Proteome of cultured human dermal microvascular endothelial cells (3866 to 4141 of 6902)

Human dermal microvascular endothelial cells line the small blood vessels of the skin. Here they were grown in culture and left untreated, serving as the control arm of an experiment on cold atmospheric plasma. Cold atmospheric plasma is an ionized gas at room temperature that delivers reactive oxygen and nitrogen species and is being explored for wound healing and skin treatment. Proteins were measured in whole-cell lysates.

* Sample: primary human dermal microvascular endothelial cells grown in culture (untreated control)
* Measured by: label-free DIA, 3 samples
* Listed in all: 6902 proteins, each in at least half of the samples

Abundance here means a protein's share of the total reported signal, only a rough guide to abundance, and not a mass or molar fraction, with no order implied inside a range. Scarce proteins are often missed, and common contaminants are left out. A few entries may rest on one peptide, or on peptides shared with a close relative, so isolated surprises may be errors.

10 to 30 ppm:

| gene name | protein |
| --- | --- |
| ABT1 | Activator of basal transcription 1 |
| ACOT8 | Acyl-coenzyme A thioesterase 8 |
| ACSF3 | Malonate--CoA ligase ACSF3, mitochondrial |
| ACTR5 | Actin-related protein 5 |
| ADAM17 | Disintegrin and metalloproteinase domain-containing protein 17 |
| AGAP3 | Arf-GAP with GTPase, ANK repeat and PH domain-containing protein 3 |
| AGO1 | Protein argonaute-1 |
| AKAP10 | A-kinase anchor protein 10, mitochondrial |
| AKAP13 | A-kinase anchor protein 13 |
| ALG1 | Chitobiosyldiphosphodolichol beta-mannosyltransferase |
| ALG12 | Dol-P-Man:Man(7)GlcNAc(2)-PP-Dol alpha-1,6-mannosyltransferase |
| ANAPC4 | Anaphase-promoting complex subunit 4 |
| AP1S2 | AP-1 complex subunit sigma-2 |
| AP4M1 | AP-4 complex subunit mu-1 |
| APOL2 | Apolipoprotein L2 |
| ARIH2 | E3 ubiquitin-protein ligase ARIH2 |
| ATL2 | Atlastin-2 |
| ATP5IF1 | ATPase inhibitor, mitochondrial |
| B3GAT3 | Galactosylgalactosylxylosylprotein 3-beta-glucuronosyltransferase 3 |
| BCL9L | B-cell CLL/lymphoma 9-like protein |
| BOD1 | Biorientation of chromosomes in cell division protein 1 |
| BRD3 | Bromodomain-containing protein 3 |
| BRI3BP | BRI3-binding protein |
| CAMLG | Guided entry of tail-anchored proteins factor CAMLG |
| CASP3 | Caspase-3 |
| CBX5 | Chromobox protein homolog 5 |
| CCDC88A | Girdin |
| CCDC9B | Coiled-coil domain-containing protein 9B |
| CCNA2 | Cyclin-A2 |
| CDKN2AIPNL | CDKN2AIP N-terminal-like protein |
| CENPH | Centromere protein H |
| CENPS | Centromere protein S |
| CEP170B | Centrosomal protein of 170 kDa protein B |
| CHCHD1 | Small ribosomal subunit protein mS37 |
| CHD8 | Chromodomain-helicase-DNA-binding protein 8 |
| CLCN7 | H(+)/Cl(-) exchange transporter 7 |
| CLP1 | Polyribonucleotide 5'-hydroxyl-kinase Clp1 |
| CMAS | N-acylneuraminate cytidylyltransferase |
| CMSS1 | Protein CMSS1 |
| COA3 | Cytochrome c oxidase assembly factor 3 homolog, mitochondrial |
| COG2 | Conserved oligomeric Golgi complex subunit 2 |
| COPS5 | COP9 signalosome complex subunit 5 |
| COX20 | Cytochrome c oxidase assembly protein COX20, mitochondrial |
| CPPED1 | Serine/threonine-protein phosphatase CPPED1 |
| CRIPT | Cysteine-rich PDZ-binding protein |
| CROCC | Rootletin |
| CRYZL1 | Quinone oxidoreductase-like protein 1 |
| CSTF2T | Cleavage stimulation factor subunit 2 tau variant |
| CWC15 | Spliceosome-associated protein CWC15 homolog |
| D2HGDH | D-2-hydroxyglutarate dehydrogenase, mitochondrial |
| DBT | Lipoamide acyltransferase component of branched-chain alpha-keto acid dehydrogenase complex, mitochondrial |
| DCAF7 | DDB1- and CUL4-associated factor 7 |
| DDX24 | ATP-dependent RNA helicase DDX24 |
| DDX49 | Probable ATP-dependent RNA helicase DDX49 |
| DDX55 | ATP-dependent RNA helicase DDX55 |
| DECR2 | Peroxisomal 2,4-dienoyl-CoA reductase [(3E)-enoyl-CoA-producing] |
| DEF6 | Differentially expressed in FDCP 6 homolog |
| DGCR8 | Microprocessor complex subunit DGCR8 |
| DNAAF10 | Dynein axonemal assembly factor 10 |
| DNAJB14 | DnaJ homolog subfamily B member 14 |
| DOCK1 | Dedicator of cytokinesis protein 1 |
| DPY19L1 | Protein C-mannosyl-transferase DPY19L1 |
| DUSP12 | Dual specificity protein phosphatase 12 |
| EFR3A | Protein EFR3 homolog A |
| EHMT1 | Histone-lysine N-methyltransferase EHMT1 |
| EIF1AD | Probable RNA-binding protein EIF1AD |
| ELL | RNA polymerase II elongation factor ELL |
| ELMOD2 | ELMO domain-containing protein 2 |
| ELOVL5 | Very long chain fatty acid elongase 5 |
| EML2 | Echinoderm microtubule-associated protein-like 2 |
| ERRFI1 | ERBB receptor feedback inhibitor 1 |
| FAM184B | Protein FAM184B |
| FBXL18 | F-box/LRR-repeat protein 18 |
| FKBP14 | Peptidyl-prolyl cis-trans isomerase FKBP14 |
| FN3KRP | Ketosamine-3-kinase |
| FSD1 | Fibronectin type III and SPRY domain-containing protein 1 |
| FTL | Ferritin light chain |
| FUCA1 | Tissue alpha-L-fucosidase |
| GALNT1 | Polypeptide N-acetylgalactosaminyltransferase 1 |
| GINS1 | DNA replication complex GINS protein PSF1 |
| GLE1 | mRNA export factor GLE1 |
| GLIPR2 | Golgi-associated plant pathogenesis-related protein 1 |
| GLRX5 | Glutaredoxin-related protein 5, mitochondrial |
| GOLIM4 | Golgi integral membrane protein 4 |
| GOLM1 | Golgi membrane protein 1 |
| GOPC | Golgi-associated PDZ and coiled-coil motif-containing protein |
| GPD1L | Glycerol-3-phosphate dehydrogenase 1-like protein |
| GTF3C2 | General transcription factor 3C polypeptide 2 |
| GTF3C4 | General transcription factor 3C polypeptide 4 |
| GTF3C5 | General transcription factor 3C polypeptide 5 |
| GUSB | Beta-glucuronidase |
| HABP4 | Intracellular hyaluronan-binding protein 4 |
| HAGH | Hydroxyacylglutathione hydrolase, mitochondrial |
| HAUS4 | HAUS augmin-like complex subunit 4 |
| HAUS8 | HAUS augmin-like complex subunit 8 |
| HDAC6 | Protein deacetylase HDAC6 |
| HKDC1 | Hexokinase HKDC1 |
| HMGCR | 3-hydroxy-3-methylglutaryl-coenzyme A reductase |
| HMGN5 | High mobility group nucleosome-binding domain-containing protein 5 |
| HNRNPLL | Heterogeneous nuclear ribonucleoprotein L-like |
| HSDL1 | Inactive hydroxysteroid dehydrogenase-like protein 1 |
| HTATSF1 | 17S U2 SnRNP complex component HTATSF1 |
| ID1 | DNA-binding protein inhibitor ID-1 |
| IFRD2 | Interferon-related developmental regulator 2 |
| IFT27 | Intraflagellar transport protein 27 homolog |
| ILVBL | 2-hydroxyacyl-CoA lyase 2 |
| IMUP | Immortalization up-regulated protein |
| INPP4B | Inositol polyphosphate 4-phosphatase type II |
| INTS3 | Integrator complex subunit 3 |
| INTS9 | Integrator complex subunit 9 |
| IRS2 | Insulin receptor substrate 2 |
| ISY1 | Pre-mRNA-splicing factor ISY1 homolog |
| KBTBD2 | Kelch repeat and BTB domain-containing protein 2 |
| KCTD17 | BTB/POZ domain-containing protein KCTD17 |
| KDELR3 | ER lumen protein-retaining receptor 3 |
| KEAP1 | Kelch-like ECH-associated protein 1 |
| KIAA0930 | Uncharacterized protein KIAA0930 |
| KIAA2013 | Uncharacterized protein KIAA2013 |
| KIF3B | Kinesin-like protein KIF3B |
| LAMTOR2 | Ragulator complex protein LAMTOR2 |
| LAT2 | Linker for activation of T-cells family member 2 |
| LCMT1 | Leucine carboxyl methyltransferase 1 |
| LDAH | Lipid droplet-associated hydrolase |
| LETMD1 | LETM1 domain-containing protein 1 |
| LIMA1 | LIM domain and actin-binding protein 1 |
| LPCAT3 | Lysophospholipid acyltransferase 5 |
| LSM1 | U6 snRNA-associated Sm-like protein LSm1 |
| LZTFL1 | Leucine zipper transcription factor-like protein 1 |
| MAFF | Transcription factor MafF |
| MAN2B1 | Lysosomal alpha-mannosidase |
| MED27 | Mediator of RNA polymerase II transcription subunit 27 |
| METTL13 | eEF1A lysine and N-terminal methyltransferase |
| MEX3D | RNA-binding protein MEX3D |
| MFF | Mitochondrial fission factor |
| MIX23 | Protein MIX23 |
| MOB3A | MOB kinase activator 3A |
| MPI | Mannose-6-phosphate isomerase |
| MRC2 | C-type mannose receptor 2 |
| MRM1 | rRNA methyltransferase 1, mitochondrial |
| MRPL1 | Large ribosomal subunit protein uL1m |
| MRPS6 | Small ribosomal subunit protein bS6m |
| MRS2 | Magnesium transporter MRS2 homolog, mitochondrial |
| MSMO1 | Methylsterol monooxygenase 1 |
| MTO1 | 5-taurinomethyluridine-[tRNA] synthase subunit MTO1, mitochondrial |
| MZT2A | Mitotic-spindle organizing protein 2A |
| NAA30 | N-alpha-acetyltransferase 30 |
| NDUFB1 | NADH dehydrogenase [ubiquinone] 1 beta subcomplex subunit 1 |
| NDUFS4 | NADH dehydrogenase [ubiquinone] iron-sulfur protein 4, mitochondrial |
| NECTIN2 | Nectin-2 |
| NEDD4 | E3 ubiquitin-protein ligase NEDD4 |
| NEFM | Neurofilament medium polypeptide |
| NIPSNAP3A | Protein NipSnap homolog 3A |
| NISCH | Nischarin |
| NME3 | Nucleoside diphosphate kinase 3 |
| NME7 | Nucleoside diphosphate kinase homolog 7 |
| NMI | N-myc-interactor |
| NOL10 | Nucleolar protein 10 |
| NOL6 | Nucleolar protein 6 |
| NT5C3A | Cytosolic 5'-nucleotidase 3A |
| NUB1 | NEDD8 ultimate buster 1 |
| PALM2AKAP2 | PALM2-AKAP2 fusion protein |
| PALS1 | Protein PALS1 |
| PANK3 | Pantothenate kinase 3 |
| PCF11 | Pre-mRNA cleavage complex 2 protein Pcf11 |
| PDCD2L | Programmed cell death protein 2-like |
| PDZD11 | PDZ domain-containing protein 11 |
| PGPEP1 | Pyroglutamyl-peptidase 1 |
| PIAS2 | E3 SUMO-protein ligase PIAS2 |
| PIK3CG | Phosphatidylinositol 4,5-bisphosphate 3-kinase catalytic subunit gamma isoform |
| PIN4 | Peptidyl-prolyl cis-trans isomerase NIMA-interacting 4 |
| PLCG2 | 1-phosphatidylinositol 4,5-bisphosphate phosphodiesterase gamma-2 |
| PMS2 | Mismatch repair endonuclease PMS2 |
| POLA2 | DNA polymerase alpha subunit B |
| PPP1R14B | Protein phosphatase 1 regulatory subunit 14B |
| PPP1R21 | Protein phosphatase 1 regulatory subunit 21 |
| PPP4R2 | Serine/threonine-protein phosphatase 4 regulatory subunit 2 |
| PRKAG2 | 5'-AMP-activated protein kinase subunit gamma-2 |
| PRMT7 | Protein arginine N-methyltransferase 7 |
| PRNP | Major prion protein |
| PROSER2 | Proline and serine-rich protein 2 |
| PRRC2B | Protein PRRC2B |
| PSMG2 | Proteasome assembly chaperone 2 |
| PTDSS1 | Phosphatidylserine synthase 1 |
| QSER1 | glutamine and serine rich 1 |
| RAB27B | Ras-related protein Rab-27B |
| RAB3B | Ras-related protein Rab-3B |
| RAB6B | Ras-related protein Rab-6B |
| RBM33 | RNA-binding protein 33 |
| RCC1L | RCC1-like G exchanging factor-like protein |
| REEP6 | Receptor expression-enhancing protein 6 |
| REXO4 | RNA exonuclease 4 |
| RFK | Riboflavin kinase |
| RHOT1 | Mitochondrial Rho GTPase 1 |
| RHPN2 | Rhophilin-2 |
| RIOK1 | Serine/threonine-protein kinase RIO1 |
| RMND5A | E3 ubiquitin-protein transferase RMND5A |
| RNF114 | E3 ubiquitin-protein ligase RNF114 |
| RNF149 | E3 ubiquitin-protein ligase RNF149 |
| RNF220 | E3 ubiquitin-protein ligase RNF220 |
| RPL26L1 | Ribosomal protein uL24-like |
| RPL39 | Large ribosomal subunit protein eL39 |
| RPRD2 | Regulation of nuclear pre-mRNA domain-containing protein 2 |
| RPUSD3 | Mitochondrial mRNA pseudouridine synthase RPUSD3 |
| SCD | Stearoyl-CoA desaturase |
| SCLY | Selenocysteine lyase |
| SEC14L1 | SEC14-like protein 1 |
| SEC24D | Protein transport protein Sec24D |
| SEL1L | Protein sel-1 homolog 1 |
| SEMA4B | Semaphorin-4B |
| SGSH | N-sulphoglucosamine sulphohydrolase |
| SLC12A7 | Solute carrier family 12 member 7 |
| SLC25A15 | Mitochondrial ornithine transporter 1 |
| SLC25A17 | Peroxisomal membrane protein PMP34 |
| SLC38A1 | Sodium-coupled neutral amino acid symporter 1 |
| SLC39A10 | Zinc transporter ZIP10 |
| SLC39A14 | Metal cation symporter ZIP14 |
| SLC5A6 | Sodium-dependent multivitamin transporter |
| SNRNP27 | U4/U6.U5 small nuclear ribonucleoprotein 27 kDa protein |
| SNX24 | Sorting nexin-24 |
| SORT1 | Sortilin |
| SOX9 | Transcription factor SOX-9 |
| SPC25 | Kinetochore protein Spc25 |
| SPNS1 | Protein spinster homolog 1 |
| SRR | Serine racemase |
| SS18 | Protein SSXT |
| STEAP3 | Metalloreductase STEAP3 |
| STEEP1 | STING ER exit protein |
| STX6 | Syntaxin-6 |
| SURF6 | Surfeit locus protein 6 |
| SYS1 | Protein SYS1 homolog |
| TACC3 | Transforming acidic coiled-coil-containing protein 3 |
| TAF12 | Transcription initiation factor TFIID subunit 12 |
| TAGLN | Transgelin |
| TARBP2 | RISC-loading complex subunit TARBP2 |
| TBC1D4 | TBC1 domain family member 4 |
| TBCC | Tubulin-specific chaperone C |
| TCEAL4 | Transcription elongation factor A protein-like 4 |
| TDRD7 | Tudor domain-containing protein 7 |
| TFAP2A | Transcription factor AP-2-alpha |
| THADA | tRNA (32-2'-O)-methyltransferase regulator THADA |
| TIMM8B | Mitochondrial import inner membrane translocase subunit Tim8 B |
| TJAP1 | Tight junction-associated protein 1 |
| TMED1 | Transmembrane emp24 domain-containing protein 1 |
| TMEM11 | Transmembrane protein 11, mitochondrial |
| TMEM123 | Porimin |
| TMEM165 | Putative divalent cation/proton antiporter TMEM165 |
| TMEM70 | Transmembrane protein 70, mitochondrial |
| TMUB1 | Transmembrane and ubiquitin-like domain-containing protein 1 |
| TOR1B | Torsin-1B |
| TPM1 | Tropomyosin alpha-1 chain |
| TRAF1 | TNF receptor-associated factor 1 |
| TRAPPC9 | Trafficking protein particle complex subunit 9 |
| TRIM4 | E3 ubiquitin-protein ligase TRIM4 |
| TRIQK | Triple QxxK/R motif-containing protein |
| TRMT5 | tRNA (guanine(37)-N(1))-methyltransferase |
| TRPV2 | Transient receptor potential cation channel subfamily V member 2 |
| TSR2 | Pre-rRNA-processing protein TSR2 homolog |
| UACA | Uveal autoantigen with coiled-coil domains and ankyrin repeats |
| UBA5 | Ubiquitin-like modifier-activating enzyme 5 |
| UBE3A | Ubiquitin-protein ligase E3A |
| UBL7 | Ubiquitin-like protein 7 |
| UGCG | Ceramide glucosyltransferase |
| UQCC2 | Ubiquinol-cytochrome c reductase complex assembly factor 2 |
| UROD | Uroporphyrinogen decarboxylase |
| USP13 | Ubiquitin carboxyl-terminal hydrolase 13 |
| USP28 | Ubiquitin carboxyl-terminal hydrolase 28 |
| VARS2 | Valine--tRNA ligase, mitochondrial |
| VPS45 | Vacuolar protein sorting-associated protein 45 |
| VPS50 | Syndetin |
| VPS8 | Vacuolar protein sorting-associated protein 8 homolog |
| WARS2 | Tryptophan--tRNA ligase, mitochondrial |
| WASHC3 | WASH complex subunit 3 |
| WDR41 | WD repeat-containing protein 41 |
| WDR6 | tRNA (34-2'-O)-methyltransferase regulator WDR6 |
| ZC3H7A | Zinc finger CCCH domain-containing protein 7A |
| ZNF148 | Zinc finger protein 148 |